# SUC1 (Sucrose transport protein SUC1), Arabidopsis thaliana

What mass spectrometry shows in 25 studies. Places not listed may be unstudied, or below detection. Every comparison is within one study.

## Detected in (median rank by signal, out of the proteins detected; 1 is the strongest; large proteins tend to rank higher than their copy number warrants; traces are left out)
shoot; #2300 of 6100 (2 studies, 2000 to 2500)
rosette; #2600 of 4600 (2 studies)
whole plant; #3000 of 4900 (3 studies, 2700 to 6200)
root; #3700 of 6600 (5 studies, 2400 to 4600)
seedling; #4300 of 6300 (3 studies, 2600 to 4600)

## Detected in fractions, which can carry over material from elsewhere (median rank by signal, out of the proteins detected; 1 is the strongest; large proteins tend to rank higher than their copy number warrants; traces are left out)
cultured cells, clathrin-coated vesicles; #280 of 3400 (1 study)
root, plasma membrane; #420 of 4800 (1 study)

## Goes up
leaves of mature rosette of Arabidopsis thaliana; ciaf1-1 mutant vs wild type Col-0: 1.4x (n=2)
leaves of 28-day-old Arabidopsis thaliana plants; pNHP1 line vs wild type: 3.2x (n=3)
leaves of 28-day-old Arabidopsis thaliana plants; pNHP2 line vs wild type: 3.4x (n=3)
seeds of Arabidopsis thaliana accession Col-0; imbibed (48 h) vs after-ripened seeds, monosomal fraction: quantified only in Col IM mono (n=3)
seeds of Arabidopsis thaliana accession Col-0; imbibed (48 h) vs freshly harvested seeds, polysomal fraction: 9.8x (n=3)
whole seedlings of Arabidopsis thaliana Col-0 grown 3 days in the dark; 24 h white light vs 0 h (etiolated): 2.1x (n=3)
whole seedlings of Arabidopsis thaliana Col-0 grown 3 days in the dark; 48 h white light vs 0 h (etiolated): 2.9x (n=3)
whole seedlings of Arabidopsis thaliana Col-0 grown 3 days in the dark; 72 h white light vs 0 h (etiolated): 3.1x (n=3)
whole seedlings of Arabidopsis thaliana Col-0 grown 3 days in the dark; 96 h white light vs 0 h (etiolated): 3.4x (n=3)
12-day-old Arabidopsis thaliana seedlings; snap33-1 mutant vs wild type: 1.9x (n=3)
Arabidopsis thaliana plants; nitrogen starvation vs control with nitrogen, in atg5 knockout: 4x (n=4)
Arabidopsis thaliana plants; nitrogen starvation vs control with nitrogen, in atg7 knockout: 4.6x (n=4)
Arabidopsis thaliana plants; nitrogen starvation vs control with nitrogen, in atg8 nine-gene mutant: 3.6x (n=4)

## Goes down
3-day-old Arabidopsis thaliana seedlings; bpg2 mutant with heterozygous uS10c deletion vs wild type: 16x (n=3)
15-day-old Arabidopsis thaliana Col-0 seedlings grown on MS agar with 1% sucrose; cycloheximide (24 h) vs no cycloheximide (24 h), wild type: 2.7x (n=5)
Arabidopsis thaliana Col-0 plants; carbon starvation vs control with carbon: 5.1x (n=4)
Arabidopsis thaliana plants; carbon starvation vs control with carbon, in atg5 knockout: 16x (n=4)
Arabidopsis thaliana plants; carbon starvation vs control with carbon, in atg7 knockout: 73x (n=4)
Arabidopsis thaliana plants; carbon starvation vs control with carbon, in atg8 nine-gene mutant: 57x (n=4)

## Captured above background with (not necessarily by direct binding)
streptavidin pull-downs from biotin-treated rhm1-1 mutant seedlings expressing TurboID-YFP-LTI6b vs streptavidin pull-downs from biotin-treated rhm1-1 mutant seedlings without TurboID construct; TurboID-YFP-LTI6b pull-down vs untagged rhm1-1 background: quantified only in LTI6b in rhm1-1 (n=3)
streptavidin pull-downs from 7-day-old Arabidopsis thaliana seedlings expressing TurboID-Venus-ROP6 vs streptavidin pull-downs from 7-day-old Arabidopsis thaliana seedlings expressing TurboID-YFP; TurboID-ROP6 pull-down vs TurboID-YFP alone, both mock-treated: quantified only in ROP6 mock (n=3)
streptavidin pull-downs from 7-day-old Arabidopsis thaliana seedlings expressing TurboID-Venus-ROP6 vs streptavidin pull-downs from 7-day-old Arabidopsis thaliana seedlings expressing TurboID-YFP; TurboID-ROP6 pull-down vs TurboID-YFP alone, both IAA-treated: quantified only in ROP6 IAA (n=3)
miniTurbo proximity-labelling pull-downs from Arabidopsis thaliana seedlings; NRL5-miniTurbo pull-down vs promoter-only YFP-miniTurbo, both on control plates: 9.1x (n=6)
miniTurbo proximity-labelling pull-downs from Arabidopsis thaliana seedlings; NRL5-miniTurbo pull-down vs promoter-only YFP-miniTurbo, both under low water potential: 6.3x (n=4)
miniTurbo proximity-labelling pull-downs from Arabidopsis thaliana seedlings; NRL5 P335L-miniTurbo pull-down vs promoter-only YFP-miniTurbo, both on control plates: 8.9x (n=6)

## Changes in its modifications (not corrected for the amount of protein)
K175 ubiquitination (K-ε-GG) (Q39232): 10-day-old Arabidopsis thaliana seedlings; dexamethasone (10 µM, 6 h, VND7 induction) vs mock, in VND7-VP16-GR line: 2.6x lower (n=4)
K262 ubiquitination (K-ε-GG) (Q39232): 10-day-old Arabidopsis thaliana seedlings; dexamethasone (10 µM, 6 h, VND7 induction) vs mock, in VND7-VP16-GR line: 2.9x lower (n=4)
K8 ubiquitination (K-ε-GG) (Q39232): 10-day-old Arabidopsis thaliana seedlings; dexamethasone (10 µM, 6 h, VND7 induction) vs mock, in VND7-VP16-GR line: 2.4x lower (n=4)